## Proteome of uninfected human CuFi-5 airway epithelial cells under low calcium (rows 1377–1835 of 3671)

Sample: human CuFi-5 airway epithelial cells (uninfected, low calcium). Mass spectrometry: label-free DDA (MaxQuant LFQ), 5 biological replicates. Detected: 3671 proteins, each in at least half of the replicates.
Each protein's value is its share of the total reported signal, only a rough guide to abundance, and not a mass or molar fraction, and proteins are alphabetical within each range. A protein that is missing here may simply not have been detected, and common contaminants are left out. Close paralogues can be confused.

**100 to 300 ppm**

| symbol | protein id |
| --- | --- |
| AARS1 | P49588 |
| ABCE1 | P61221 |
| ADNP | Q9H2P0 |
| ADRM1 | Q16186 |
| AFG3L2 | Q9Y4W6 |
| AHCTF1 | Q8WYP5 |
| AK3 | Q9UIJ7 |
| AKR1C1 | Q04828 |
| AKR7A2 | O43488 |
| ANXA7 | P20073 |
| AP2S1 | P53680 |
| ARF6 | P62330 |
| ARL1 | P40616 |
| ATAD1 | Q8NBU5 |
| ATIC | P31939 |
| ATOX1 | O00244 |
| ATP13A1 | Q9HD20 |
| ATP6V0D1 | P61421 |
| ATP6V1G1 | O75348 |
| BMS1 | Q14692 |
| BPNT2 | Q9NX62 |
| CCDC51 | Q96ER9 |
| CCN1 | O00622 |
| CD99 | P14209 |
| CEBPZ | Q03701 |
| CELF1 | Q92879 |
| CHERP | Q8IWX8 |
| CIRBP | Q14011 |
| CKB | P12277 |
| CLINT1 | Q14677 |
| CNN3 | Q15417 |
| CNP | P09543 |
| CPSF6 | Q16630 |
| CPT1A | P50416 |
| CST3 | P01034 |
| CSTF1 | Q05048 |
| CSTF3 | Q12996 |
| CYB5A | P00167 |
| DDX24 | Q9GZR7 |
| DDX47 | Q9H0S4 |
| DDX50 | Q9BQ39 |
| DNAJC10 | Q8IXB1 |
| DNAJC11 | Q9NVH1 |
| DUT | P33316 |
| DYNC1I2 | Q13409 |
| EEF1A2 | Q05639 |
| EFNB1 | P98172 |
| EIF3K | Q9UBQ5 |
| EIF3M | Q7L2H7 |
| EMC2 | Q15006 |
| EMC7 | Q9NPA0 |
| EPB41L2 | O43491 |
| ESD | P10768 |
| EXOSC10 | Q01780 |
| EXOSC2 | Q13868 |
| FARSA | Q9Y285 |
| FARSB | Q9NSD9 |
| FIP1L1 | Q6UN15 |
| FMNL2 | Q96PY5 |
| FST | P19883 |
| GATAD2A | Q86YP4 |
| GET3 | O43681 |
| GFM1 | Q96RP9 |
| GLMN | Q92990 |
| GLRX5 | Q86SX6 |
| GNPNAT1 | Q96EK6 |
| GOLIM4 | O00461 |
| GOT1 | P17174 |
| GPAM | Q9HCL2 |
| GSR | P00390 |
| H1-1 | Q02539 |
| HDHD5 | Q9BXW7 |
| HIBCH | Q6NVY1 |
| HK2 | P52789 |
| ICMT | O60725 |
| IDI1 | Q13907 |
| IGF2BP2 | Q9Y6M1 |
| IGF2BP3 | O00425 |
| IGFBP7 | Q16270 |
| ILVBL | A1L0T0 |
| IPO7 | O95373 |
| KDSR | Q06136 |
| KIF23 | Q02241 |
| KIF5B | P33176 |
| KPNA1 | P52294 |
| KPNA3 | O00505 |
| LAMTOR3 | Q9UHA4 |
| LEMD2 | Q8NC56 |
| LGMN | Q99538 |
| LRRFIP1 | Q32MZ4 |
| MAP1B | P46821 |
| MAP1LC3B/MAP1LC3B2 | Q9GZQ8 |
| MCCC2 | Q9HCC0 |
| MFF | Q9GZY8 |
| MGME1 | Q9BQP7 |
| MIA3 | Q5JRA6 |
| MICOS10 | Q5TGZ0 |
| MMGT1 | Q8N4V1 |
| MPHOSPH10 | O00566 |
| MRPL14 | Q6P1L8 |
| MRPL2 | Q5T653 |
| MRPL23 | Q16540 |
| MRPL3 | P09001 |
| MRPL41 | Q8IXM3 |
| MRPL47 | Q9HD33 |
| MRPL49 | Q13405 |
| MRPS16 | Q9Y3D3 |
| MRPS18B | Q9Y676 |
| MRPS25 | P82663 |
| MRPS30 | Q9NP92 |
| MRPS31 | Q92665 |
| MRPS6 | P82932 |
| MRPS9 | P82933 |
| MT-ATP8 | P03928 |
| MT-ND5 | P03915 |
| MTAP | Q13126 |
| MTCH1 | Q9NZJ7 |
| MVD | P53602 |
| NANS | Q9NR45 |
| NCSTN | Q92542 |
| NDUFS8 | O00217 |
| NES | P48681 |
| NIBAN2 | Q96TA1 |
| NMT1 | P30419 |
| NOC2L | Q9Y3T9 |
| NOC4L | Q9BVI4 |
| NOL6 | Q9H6R4 |
| NOP16 | Q9Y3C1 |
| NPTN | Q9Y639 |
| NUCB2 | P80303 |
| NUP153 | P49790 |
| NUP98 | P52948 |
| PABPC4 | Q13310 |
| PARN | O95453 |
| PDCD10 | Q9BUL8 |
| PDCD6IP | Q8WUM4 |
| PLGRKT | Q9HBL7 |
| PPIF | P30405 |
| PRAF2 | O60831 |
| PRRC2C | Q9Y520 |
| PSME3 | P61289 |
| PUM3 | Q15397 |
| PWP1 | Q13610 |
| PWP2 | Q15269 |
| PYGL | P06737 |
| RAB13 | P51153 |
| RAB43 | Q86YS6 |
| RAI14 | Q9P0K7 |
| RAP1A | P62834 |
| RETSAT | Q6NUM9 |
| RFC2 | P35250 |
| SACM1L | Q9NTJ5 |
| SAP18 | O00422 |
| SCAMP3 | O14828 |
| SDAD1 | Q9NVU7 |
| SEPTIN11 | Q9NVA2 |
| SERPINB6 | P35237 |
| SF3B5 | Q9BWJ5 |
| SLC30A7 | Q8NEW0 |
| SLTM | Q9NWH9 |
| SMARCA4 | P51532 |
| SRRM1 | Q8IYB3 |
| STX5 | Q13190 |
| STX7 | O15400 |
| TBL1XR1 | Q9BZK7 |
| TES | Q9UGI8 |
| TFG | Q92734 |
| TIMM9 | Q9Y5J7 |
| TMED5 | Q9Y3A6 |
| TMEM41B | Q5BJD5 |
| TMOD3 | Q9NYL9 |
| TPBG | Q13641 |
| TRIM25 | Q14258 |
| TRIP12 | Q14669 |
| TUBB2B | Q9BVA1 |
| TXNL1 | O43396 |
| UBAP2L | Q14157 |
| UBE2L3 | P68036 |
| UFL1 | O94874 |
| UFM1 | P61960 |
| UGDH | O60701 |
| UPF1 | Q92900 |
| UQCC2 | Q9BRT2 |
| USO1 | O60763 |
| UTP15 | Q8TED0 |
| VMP1 | Q96GC9 |
| VPS35 | Q96QK1 |
| WARS1 | P23381 |
| WDR3 | Q9UNX4 |
| WDR75 | Q8IWA0 |
| YARS1 | P54577 |
| YARS2 | Q9Y2Z4 |

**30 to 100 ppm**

| gene name | accession |
| --- | --- |
| AATF | Q9NY61 |
| ABCD3 | P28288 |
| ABHD10 | Q9NUJ1 |
| ACO1 | P21399 |
| ACOT8 | O14734 |
| ADAM9 | Q13443 |
| ADK | P55263 |
| ADPGK | Q9BRR6 |
| AGRN | O00468 |
| AGTRAP | Q6RW13 |
| AHSA1 | O95433 |
| AKAP12 | Q02952 |
| ALDH1A1 | P00352 |
| ALDH1L2 | Q3SY69 |
| ALG1 | Q9BT22 |
| AP1B1 | Q10567 |
| AP3B1 | O00203 |
| APP | P05067 |
| ARFIP1 | P53367 |
| ARHGAP1 | Q07960 |
| ARL8A | Q96BM9 |
| ARPC5L | Q9BPX5 |
| ATP6AP1 | Q15904 |
| BAK1 | Q16611 |
| BCAT2 | O15382 |
| BDH1 | Q02338 |
| BRI3BP | Q8WY22 |
| BZW2 | Q9Y6E2 |
| CADM3 | Q8N126 |
| CAST | P20810 |
| CBX1 | P83916 |
| CCDC86 | Q9H6F5 |
| CCNB1 | P14635 |
| CD81 | P60033 |
| CDCP1 | Q9H5V8 |
| CDK1 | P06493 |
| CDK12 | Q9NYV4 |
| CHLSN | Q9BRJ6 |
| CKAP5 | Q14008 |
| CLPB | Q9H078 |
| CLPX | O76031 |
| COL4A2 | P08572 |
| COL7A1 | Q02388 |
| COPS3 | Q9UNS2 |
| COPZ1 | P61923 |
| CPSF1 | Q10570 |
| CPSF3 | Q9UKF6 |
| CSDE1 | O75534 |
| CSRP1 | P21291 |
| CSTF2 | P33240 |
| CTNNBL1 | Q8WYA6 |
| CTSL | P07711 |
| CUL4B | Q13620 |
| CWC15 | Q9P013 |
| CYRIB | Q9NUQ9 |
| DARS2 | Q6PI48 |
| DBNL | Q9UJU6 |
| DCTN1 | Q14203 |
| DCTN4 | Q9UJW0 |
| DCXR | Q7Z4W1 |
| DDX10 | Q13206 |
| DDX56 | Q9NY93 |
| DHRS1 | Q96LJ7 |
| DHRS4 | Q9BTZ2 |
| DIAPH1 | O60610 |
| DNAJA3 | Q96EY1 |
| DNTTIP2 | Q5QJE6 |
| DPM1 | O60762 |
| DPM3 | Q9P2X0 |
| DPYSL3 | Q14195 |
| ECHDC1 | Q9NTX5 |
| ECI2 | O75521 |
| EFEMP1 | Q12805 |
| EIF1AX/EIF1AY | P47813 |
| EIF2A | Q9BY44 |
| EIF3J | O75822 |
| EIF4E | P06730 |
| EMC3 | Q9P0I2 |
| EML4 | Q9HC35 |
| ERGIC3 | Q9Y282 |
| ESYT2 | A0FGR8 |
| EXOSC3 | Q9NQT5 |
| EXOSC4 | Q9NPD3 |
| EXOSC6 | Q5RKV6 |
| FAM120A | Q9NZB2 |
| FAM136A | Q96C01 |
| FDX1 | P10109 |
| FHL2 | Q14192 |
| GALNT3 | Q14435 |
| GBA1 | P04062 |
| GCN1 | Q92616 |
| GHITM | Q9H3K2 |
| GMPS | P49915 |
| GNA11 | P29992 |
| GNB4 | Q9HAV0 |
| GNL2 | Q13823 |
| GOLGA2 | Q08379 |
| GOLGB1 | Q14789 |
| GORASP2 | Q9H8Y8 |
| GSPT1 | P15170 |
| HDGFL2 | Q7Z4V5 |
| HGS | O14964 |
| HSD17B7 | P56937 |
| HTRA2 | O43464 |
| IFIT3 | O14879 |
| IK | Q13123 |
| IMP3 | Q9NV31 |
| IPO5 | O00410 |
| JPT2 | Q9H910 |
| JUNB | P17275 |
| KPNA4 | O00629 |
| LAS1L | Q9Y4W2 |
| LEMD3 | Q9Y2U8 |
| LSM6 | P62312 |
| LSM8 | O95777 |
| LUZP1 | Q86V48 |
| LYRM7 | Q5U5X0 |
| MAN2A1 | Q16706 |
| MARCHF5 | Q9NX47 |
| MBOAT7 | Q96N66 |
| MDC1 | Q14676 |
| METAP1 | P53582 |
| MFAP1 | P55081 |
| MGAT1 | P26572 |
| MPRIP | Q6WCQ1 |
| MRE11 | P49959 |
| MRPL15 | Q9P015 |
| MRPL18 | Q9H0U6 |
| MRPL21 | Q7Z2W9 |
| MRPL38 | Q96DV4 |
| MRPL40 | Q9NQ50 |
| MRPL43 | Q8N983 |
| MRPL44 | Q9H9J2 |
| MRPL45 | Q9BRJ2 |
| MRPL46 | Q9H2W6 |
| MRPL50 | Q8N5N7 |
| MRPS11 | P82912 |
| MRPS12 | O15235 |
| MRPS14 | O60783 |
| MRPS15 | P82914 |
| MTX2 | O75431 |
| MVP | Q14764 |
| MXRA7 | P84157 |
| NAP1L4 | Q99733 |
| NCBP2 | P52298 |
| NCOA5 | Q9HCD5 |
| NCOR1 | O75376 |
| NDUFB1 | O75438 |
| NDUFB5 | O43674 |
| NFU1 | Q9UMS0 |
| NIPBL | Q6KC79 |
| NIPSNAP1 | Q9BPW8 |
| NME3 | Q13232 |
| NOL9 | Q5SY16 |
| NSUN2 | Q08J23 |
| NT5DC2 | Q9H857 |
| NT5DC3 | Q86UY8 |
| NUP160 | Q12769 |
| NUP35 | Q8NFH5 |
| NUP54 | Q7Z3B4 |
| NUP62 | P37198 |
| OAS2 | P29728 |
| OTUB1 | Q96FW1 |
| OXA1L | Q15070 |
| PAFAH1B1 | P43034 |
| PAFAH1B3 | Q15102 |
| PALLD | Q8WX93 |
| PALM2AKAP2 | Q9Y2D5 |
| PAM16/CORO7 | Q9Y3D7 |
| PAPSS1 | O43252 |
| PCM1 | Q15154 |
| PDAP1 | Q13442 |
| PDS5B | Q9NTI5 |
| PFN2 | C9J0J7 |
| PGM1 | P36871 |
| PHF5A | Q7RTV0 |
| PHGDH | O43175 |
| PIGS | Q96S52 |
| PITPNB | P48739 |
| PKP1 | Q13835 |
| PKP2 | Q99959 |
| PKP3 | Q9Y446 |
| PLD3 | Q8IV08 |
| PLXNB2 | O15031 |
| POLDIP2 | Q9Y2S7 |
| POLR1G | O15446 |
| POLR2A | P24928 |
| POLR2B | P30876 |
| POLR2E | P19388 |
| POLR2H | P52434 |
| POP1 | Q99575 |
| PPP1R18 | Q6NYC8 |
| PRKAR2A | P13861 |
| PRMT5 | O14744 |
| PRPF3 | O43395 |
| PRPF4 | O43172 |
| PTK7 | Q13308 |
| PTPN2 | P17706 |
| PTPRF | P10586 |
| PXN | P49023 |
| RAB1A | P62820 |
| RACGAP1 | Q9H0H5 |
| RAD21 | O60216 |
| RBM17 | Q96I25 |
| RBM34 | P42696 |
| RCC2 | Q9P258 |
| RCL1 | Q9Y2P8 |
| RECQL | P46063 |
| RFC4 | P35249 |
| RHOG | P84095 |
| RHOT2 | Q8IXI1 |
| RIF1 | Q5UIP0 |
| RPRD1B | Q9NQG5 |
| RPS27L | Q71UM5 |
| RRAS2 | P62070 |
| SAA1 | P0DJI8 |
| SAE1 | Q9UBE0 |
| SCAF4 | O95104 |
| SCO2 | O43819 |
| SDC4 | P31431 |
| SDF2L1 | Q9HCN8 |
| SDHC | Q99643 |
| SEH1L | Q96EE3 |
| SEL1L | Q9UBV2 |
| SELENOF | O60613 |
| SEPTIN8 | Q92599 |
| SIL1 | Q9H173 |
| SIN3A | Q96ST3 |
| SLC30A1 | Q9Y6M5 |
| SLC35A4 | L0R6Q1 |
| SNAP23 | O00161 |
| SRP54 | P61011 |
| STX12 | Q86Y82 |
| SUGT1 | Q9Y2Z0 |
| SYNPO | Q8N3V7 |
| TACSTD2 | P09758 |
| TAF15 | Q92804 |
| TAPBP | O15533 |
| TCIRG1 | Q13488 |
| THOC5 | Q13769 |
| TIMM23 | O14925 |
| TIMP1 | P01033 |
| TMBIM1 | Q969X1 |
| TMEM106B | Q9NUM4 |
| TMEM11 | P17152 |
| TMEM214 | Q6NUQ4 |
| TMEM70 | Q9BUB7 |
| TMX2 | Q9Y320 |
| TNKS1BP1 | Q9C0C2 |
| TNS4 | Q8IZW8 |
| TP53BP1 | Q12888 |
| TPX2 | Q9ULW0 |
| TXN2 | Q99757 |
| UBE2K | P61086 |
| UBE2M | P61081 |
| UBQLN1 | Q9UMX0 |
| UHRF1 | Q96T88 |
| USP39 | Q53GS9 |
| USP5 | P45974 |
| UTP14A | Q9BVJ6 |
| UTP4 | Q969X6 |
| VRK1 | Q99986 |
| WBP11 | Q9Y2W2 |
| WDR55 | Q9H6Y2 |
| WDR82 | Q6UXN9 |
| YLPM1 | P49750 |
| ZNF326 | Q5BKZ1 |